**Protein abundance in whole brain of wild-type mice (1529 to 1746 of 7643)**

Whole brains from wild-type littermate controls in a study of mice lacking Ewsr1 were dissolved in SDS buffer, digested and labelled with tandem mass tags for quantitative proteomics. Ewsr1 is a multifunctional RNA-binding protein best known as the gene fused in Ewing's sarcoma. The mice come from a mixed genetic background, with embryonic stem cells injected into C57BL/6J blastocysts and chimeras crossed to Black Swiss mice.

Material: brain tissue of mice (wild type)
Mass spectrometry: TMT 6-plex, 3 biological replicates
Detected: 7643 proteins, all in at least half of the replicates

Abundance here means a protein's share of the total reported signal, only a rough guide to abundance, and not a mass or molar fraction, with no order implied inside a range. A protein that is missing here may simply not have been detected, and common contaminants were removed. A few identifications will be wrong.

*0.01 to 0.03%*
{"gene": "A830010M20Rik", "name": "MCG19133, isoform CRA_b"}
{"gene": "Abcb7", "name": "Iron-sulfur clusters transporter ABCB7, mitochondrial"}
{"gene": "Abcb8", "name": "Mitochondrial potassium channel ATP-binding subunit"}
{"gene": "Acad8", "name": "Isobutyryl-CoA dehydrogenase, mitochondrial"}
{"gene": "Acox1", "name": "Peroxisomal acyl-coenzyme A oxidase 1"}
{"gene": "Acsf3", "name": "Malonate--CoA ligase ACSF3, mitochondrial"}
{"gene": "Actr1a", "name": "Alpha-centractin"}
{"gene": "Acyp2", "name": "Acylphosphatase-2"}
{"gene": "Adcy9", "name": "Adenylate cyclase type 9"}
{"gene": "Adgrb1", "name": "Adhesion G protein-coupled receptor B1"}
{"gene": "Adprh", "name": "ADP-ribosylhydrolase ARH1"}
{"gene": "Ago2", "name": "Protein argonaute-2"}
{"gene": "Aimp1", "name": "Aminoacyl tRNA synthase complex-interacting multifunctional protein 1"}
{"gene": "Apeh", "name": "Acylamino-acid-releasing enzyme"}
{"gene": "Appl2", "name": "Putative uncharacterized protein"}
{"gene": "Arhgap39", "name": "Rho GTPase-activating protein 39"}
{"gene": "Arhgap44", "name": "Rho GTPase-activating protein 44"}
{"gene": "Arhgef33", "name": "Rho guanine nucleotide exchange factor 33"}
{"gene": "Arrb1", "name": "Beta-arrestin-1"}
{"gene": "Atp5f1e", "name": "ATP synthase F(1) complex subunit epsilon, mitochondrial"}
{"gene": "Atxn2", "name": "Ataxin-2"}
{"gene": "Bcas3", "name": "Breast carcinoma-amplified sequence 3 homolog"}
{"gene": "Braf", "name": "Serine/threonine-protein kinase B-raf"}
{"gene": "Cadm4", "name": "Cell adhesion molecule 4"}
{"gene": "Capn1", "name": "Calpain-1 catalytic subunit"}
{"gene": "Capn5", "name": "Calpain-5"}
{"gene": "Cbr3", "name": "Carbonyl reductase [NADPH] 3"}
{"gene": "Ccdc177", "name": "Coiled-coil domain-containing protein 177"}
{"gene": "Cd9", "name": "CD9 antigen"}
{"gene": "Cdh13", "name": "Cadherin 13"}
{"gene": "Cdh2", "name": "Cadherin-2"}
{"gene": "Cenpv", "name": "Centromere protein V"}
{"gene": "Csnk2a2", "name": "Putative uncharacterized protein"}
{"gene": "Cyfip1", "name": "Cytoplasmic FMR1-interacting protein 1"}
{"gene": "Cyld", "name": "Ubiquitin carboxyl-terminal hydrolase CYLD"}
{"gene": "D430041D05Rik", "name": "Protein D430041D05Rik"}
{"gene": "Dab2ip", "name": "Putative uncharacterized protein"}
{"gene": "Ddx19a", "name": "ATP-dependent RNA helicase DDX19A"}
{"gene": "Ddx23", "name": "MCG18410, isoform CRA_a"}
{"gene": "Dgkg", "name": "Diacylglycerol kinase"}
{"gene": "Dhrs4", "name": "Dehydrogenase/reductase SDR family member 4"}
{"gene": "Dhx30", "name": "ATP-dependent RNA helicase DHX30"}
{"gene": "Diap2", "name": "MDia3 isoform"}
{"gene": "Dnaja3", "name": "DnaJ homolog subfamily A member 3, mitochondrial"}
{"gene": "Dnajb1", "name": "Putative uncharacterized protein"}
{"gene": "Dnpep", "name": "Putative uncharacterized protein"}
{"gene": "Dock7", "name": "Dedicator of cytokinesis protein 7"}
{"gene": "Eci2", "name": "Enoyl-CoA delta isomerase 2"}
{"gene": "Emc1", "name": "C230096C10Rik protein"}
{"gene": "Epha4", "name": "Ephrin type-A receptor 4"}
{"gene": "Esd", "name": "S-formylglutathione hydrolase"}
{"gene": "Etf1", "name": "Putative uncharacterized protein"}
{"gene": "Ewsr1", "name": "RNA-binding protein EWS"}
{"gene": "Fabp7", "name": "Fatty acid-binding protein, brain"}
{"gene": "FAM120A", "name": "Constitutive coactivator of PPAR-gamma-like protein 1"}
{"gene": "Fbxo41", "name": "F-box only protein 41"}
{"gene": "Fga", "name": "Fibrinogen alpha chain"}
{"gene": "Fn3krp", "name": "Ketosamine-3-kinase"}
{"gene": "Folh1", "name": "Glutamate carboxypeptidase 2"}
{"gene": "Fry", "name": "Protein furry homolog"}
{"gene": "Fsd1", "name": "Fibronectin type III and SPRY domain-containing protein 1"}
{"gene": "Fyn", "name": "Tyrosine-protein kinase Fyn"}
{"gene": "Get3", "name": "ATPase GET3"}
{"gene": "Gfm1", "name": "Elongation factor G, mitochondrial"}
{"gene": "Glrx3", "name": "Glutaredoxin-3"}
{"gene": "Gm20431", "name": "Protein Gm20431"}
{"gene": "Gmds", "name": "GDP-mannose 4,6 dehydratase"}
{"gene": "Gmfb", "name": "Glia maturation factor beta"}
{"gene": "Gng12", "name": "Guanine nucleotide-binding protein G(I)/G(S)/G(O) subunit gamma-12"}
{"gene": "Golga4", "name": "Golgin subfamily A member 4"}
{"gene": "Gpsm1", "name": "G-protein-signaling modulator 1"}
{"gene": "Grin2a", "name": "Glutamate receptor ionotropic, NMDA 2A"}
{"gene": "Gsr", "name": "Glutathione reductase, mitochondrial"}
{"gene": "Hagh", "name": "Hydroxyacyl glutathione hydrolase"}
{"gene": "Hapln2", "name": "Hyaluronan and proteoglycan link protein 2"}
{"gene": "Hdgfl2", "name": "Hepatoma-derived growth factor-related protein 2"}
{"gene": "Heatr5b", "name": "HEAT repeat-containing protein 5B"}
{"gene": "Hectd1", "name": "E3 ubiquitin-protein ligase HECTD1"}
{"gene": "Hexb", "name": "Beta-hexosaminidase"}
{"gene": "Hip1", "name": "Huntingtin-interacting protein 1"}
{"gene": "Hsdl2", "name": "Hydroxysteroid dehydrogenase-like protein 2"}
{"gene": "Ik", "name": "Putative uncharacterized protein"}
{"gene": "Impdh2", "name": "Inosine-5'-monophosphate dehydrogenase 2"}
{"gene": "Ipo9", "name": "Importin-9"}
{"gene": "Iqgap1", "name": "Ras GTPase-activating-like protein IQGAP1"}
{"gene": "Iqsec3", "name": "IQ motif and SEC7 domain-containing protein 3"}
{"gene": "Kifbp", "name": "KIF-binding protein"}
{"gene": "Kpna3", "name": "Importin subunit alpha-4"}
{"gene": "Lama1", "name": "Laminin subunit alpha-1"}
{"gene": "Lars2", "name": "Leucyl-tRNA synthetase, mitochondrial"}
{"gene": "Limch1", "name": "LIM and calponin homology domains-containing protein 1"}
{"gene": "Lin7a", "name": "Protein lin-7 homolog A"}
{"gene": "Llgl1", "name": "Lethal(2) giant larvae protein homolog 1"}
{"gene": "Lmo7", "name": "LIM domain only 7"}
{"gene": "Lnpk", "name": "Endoplasmic reticulum junction formation protein lunapark"}
{"gene": "Lrrc57", "name": "Leucine rich repeat containing 57"}
{"gene": "Luc7l2", "name": "Putative RNA-binding protein Luc7-like 2"}
{"gene": "Luzp1", "name": "Uncharacterized protein"}
{"gene": "Magi1", "name": "Membrane-associated guanylate kinase, WW and PDZ domain-containing protein 1"}
{"gene": "Mapk3", "name": "Mitogen-activated protein kinase 3"}
{"gene": "Mat2a", "name": "S-adenosylmethionine synthase isoform type-2"}
{"gene": "Mccc2", "name": "Methylcrotonoyl-CoA carboxylase beta chain, mitochondrial"}
{"gene": "Mgll", "name": "Monoglyceride lipase"}
{"gene": "Micos13", "name": "MICOS complex subunit MIC13"}
{"gene": "Mlc1", "name": "MKIAA0027 protein"}
{"gene": "Mon2", "name": "Mon2 protein"}
{"gene": "Mpp1", "name": "Membrane protein, palmitoylated"}
{"gene": "Mras", "name": "Ras-related protein M-Ras"}
{"gene": "Mrtfb", "name": "Myocardin-related transcription factor B"}
{"gene": "Mtx1", "name": "Metaxin-1"}
{"gene": "Mtx2", "name": "Metaxin-2"}
{"gene": "Naca", "name": "Nascent polypeptide-associated complex subunit alpha, muscle-specific form"}
{"gene": "Nap1l4", "name": "Nap1l4 protein"}
{"gene": "Naxe", "name": "NAD(P)H-hydrate epimerase"}
{"gene": "Ndufb11", "name": "NADH dehydrogenase [ubiquinone] 1 beta subcomplex subunit 11, mitochondrial"}
{"gene": "Ndufb8", "name": "NADH dehydrogenase [ubiquinone] 1 beta subcomplex subunit 8, mitochondrial"}
{"gene": "Necab2", "name": "N-terminal EF-hand calcium-binding protein 2"}
{"gene": "Nedd4l", "name": "E3 ubiquitin-protein ligase NEDD4-like"}
{"gene": "Nedd8", "name": "Ubiquitin-like protein NEDD8"}
{"gene": "Nfs1", "name": "Cysteine desulfurase"}
{"gene": "Nln", "name": "Neurolysin, mitochondrial"}
{"gene": "Nmral1", "name": "NmrA-like family domain-containing protein 1"}
{"gene": "Nmt1", "name": "Glycylpeptide N-tetradecanoyltransferase 1"}
{"gene": "Nmt2", "name": "Glycylpeptide N-tetradecanoyltransferase 2"}
{"gene": "Nolc1", "name": "Nucleolar and coiled-body phosphoprotein 1"}
{"gene": "Nova2", "name": "Protein Nova2"}
{"gene": "Nrxn2", "name": "Neurexin-2"}
{"gene": "Nt5c", "name": "5'(3')-deoxyribonucleotidase, cytosolic type"}
{"gene": "Nudt21", "name": "Cleavage and polyadenylation specificity factor subunit 5"}
{"gene": "Nudt3", "name": "Diphosphoinositol polyphosphate phosphohydrolase 1"}
{"gene": "Nup210", "name": "Nuclear pore membrane glycoprotein 210"}
{"gene": "Nup98", "name": "Nuclear pore complex protein Nup98-Nup96"}
{"gene": "Ocrl", "name": "Inositol polyphosphate 5-phosphatase OCRL"}
{"gene": "Oga", "name": "Protein O-GlcNAcase"}
{"gene": "Opcml", "name": "Opioid binding protein/cell adhesion molecule-like"}
{"gene": "Osbpl1a", "name": "Oxysterol-binding protein-related protein 1"}
{"gene": "Padi2", "name": "Protein-arginine deiminase type-2"}
{"gene": "Pak2", "name": "Serine/threonine-protein kinase PAK 2"}
{"gene": "Pcyt2", "name": "Ethanolamine-phosphate cytidylyltransferase"}
{"gene": "Pde1a", "name": "Dual specificity calcium/calmodulin-dependent 3',5'-cyclic nucleotide phosphodiesterase 1A"}
{"gene": "Pdk3", "name": "Putative uncharacterized protein"}
{"gene": "Pdpk1", "name": "3-phosphoinositide-dependent protein kinase 1"}
{"gene": "Pfas", "name": "Phosphoribosylformylglycinamidine synthase"}
{"gene": "Pfdn2", "name": "Prefoldin subunit 2"}
{"gene": "Phpt1", "name": "14 kDa phosphohistidine phosphatase"}
{"gene": "Pik3r4", "name": "Phosphatidylinositol 3 kinase, regulatory subunit, polypeptide 4, p150"}
{"gene": "Pkp4", "name": "Plakophilin-4"}
{"gene": "Plekha5", "name": "Protein Plekha5"}
{"gene": "Pnn", "name": "Pinin"}
{"gene": "Pnpt1", "name": "Putative uncharacterized protein"}
{"gene": "Ppif", "name": "Peptidyl-prolyl cis-trans isomerase F, mitochondrial"}
{"gene": "Ppm1h", "name": "Protein phosphatase 1H"}
{"gene": "Prex1", "name": "Phosphatidylinositol-3,4, 5-trisphosphate-dependent Rac exchange factor 1"}
{"gene": "Prodh", "name": "Proline dehydrogenase 1, mitochondrial"}
{"gene": "Prosc", "name": "Pyridoxal phosphate homeostasis protein"}
{"gene": "Prpf19", "name": "Pre-mRNA-processing factor 19"}
{"gene": "Prpf6", "name": "Pre-mRNA-processing factor 6"}
{"gene": "Prune1", "name": "Exopolyphosphatase PRUNE1"}
{"gene": "Psma2", "name": "Proteasome subunit alpha type"}
{"gene": "Psmb1", "name": "Proteasome subunit beta type-1"}
{"gene": "Psmb2", "name": "Proteasome subunit beta type-2"}
{"gene": "Ptbp2", "name": "Polypyrimidine tract-binding protein 2"}
{"gene": "Ptges2", "name": "Prostaglandin E synthase 2"}
{"gene": "Ptpra", "name": "Receptor-type tyrosine-protein phosphatase"}
{"gene": "Q3THJ6", "name": "Uncharacterized protein"}
{"gene": "Q61649", "name": "Alpha-globin mRNA"}
{"gene": "Rb1cc1", "name": "RB1-inducible coiled-coil protein 1"}
{"gene": "Rnf40", "name": "E3 ubiquitin-protein ligase BRE1B"}
{"gene": "Rnmt", "name": "mRNA cap guanine-N(7) methyltransferase"}
{"gene": "Rpl18", "name": "60S ribosomal protein L18"}
{"gene": "Rpl26", "name": "Large ribosomal subunit protein uL24"}
{"gene": "Rps7", "name": "Small ribosomal subunit protein eS7"}
{"gene": "Rpsa", "name": "Laminin receptor"}
{"gene": "Rptor", "name": "Regulatory-associated protein of mTOR"}
{"gene": "Scamp5", "name": "Secretory carrier-associated membrane protein 5"}
{"gene": "Scfd1", "name": "Sec1 family domain-containing protein 1"}
{"gene": "Scrn3", "name": "Secernin-3"}
{"gene": "Sec24c", "name": "MKIAA0079 protein"}
{"gene": "Sh3gl3", "name": "Endophilin-A3"}
{"gene": "Slc25a25", "name": "Mitochondrial adenyl nucleotide antiporter SLC25A25"}
{"gene": "Smchd1", "name": "Structural maintenance of chromosomes flexible hinge domain-containing protein 1"}
{"gene": "Sms", "name": "Spermine synthase"}
{"gene": "Sncg", "name": "Gamma-synuclein"}
{"gene": "Snrpa", "name": "U1 small nuclear ribonucleoprotein A"}
{"gene": "Snta1", "name": "Alpha-1-syntrophin"}
{"gene": "Snw1", "name": "SNW domain-containing protein 1"}
{"gene": "Snx27", "name": "Sorting nexin-27"}
{"gene": "Snx4", "name": "Sorting nexin-4"}
{"gene": "Snx5", "name": "Putative uncharacterized protein"}
{"gene": "Sorl1", "name": "Sortilin-related receptor"}
{"gene": "Sos1", "name": "Son of sevenless homolog 1"}
{"gene": "Sphkap", "name": "A-kinase anchor protein SPHKAP"}
{"gene": "Srr", "name": "Serine racemase"}
{"gene": "Stam", "name": "Putative uncharacterized protein"}
{"gene": "Stoml2", "name": "Stomatin-like protein 2, mitochondrial"}
{"gene": "Stt3a", "name": "Putative uncharacterized protein"}
{"gene": "Suclg2", "name": "Succinate--CoA ligase [GDP-forming] subunit beta, mitochondrial"}
{"gene": "Supt16", "name": "FACT complex subunit SPT16"}
{"gene": "Syn3", "name": "Synapsin III"}
{"gene": "Synrg", "name": "Synergin gamma"}
{"gene": "Tax1bp1", "name": "Tax1-binding protein 1 homolog"}
{"gene": "Tbc1d10b", "name": "TBC1 domain family member 10B"}
{"gene": "Tecpr1", "name": "Tectonin beta-propeller repeat-containing protein 1"}
{"gene": "Tenm2", "name": "Teneurin-2"}
{"gene": "Tfg", "name": "Protein Tfg"}
{"gene": "Tmed10", "name": "Transmembrane emp24 domain-containing protein 10"}
{"gene": "Tmed2", "name": "Transmembrane emp24 domain-containing protein 2"}
{"gene": "Tmx2", "name": "Thioredoxin-related transmembrane protein 2"}
{"gene": "Tns1", "name": "Tensin-1"}
{"gene": "Twf2", "name": "Twinfilin-2"}
{"gene": "Txnl1", "name": "Putative uncharacterized protein"}
{"gene": "Uba5", "name": "Ubiquitin-like modifier-activating enzyme 5"}
{"gene": "Vps26a", "name": "Vacuolar protein sorting-associated protein 26A"}
{"gene": "Vps29", "name": "Vacuolar protein sorting-associated protein 29"}
{"gene": "Vps4a", "name": "Vacuolar protein sorting-associated protein 4A"}
{"gene": "Vwa5a", "name": "von Willebrand factor A domain-containing protein 5A"}
{"gene": "Washc5", "name": "WASH complex subunit 5"}
{"gene": "Zc2hc1a", "name": "Zinc finger C2HC domain-containing protein 1A"}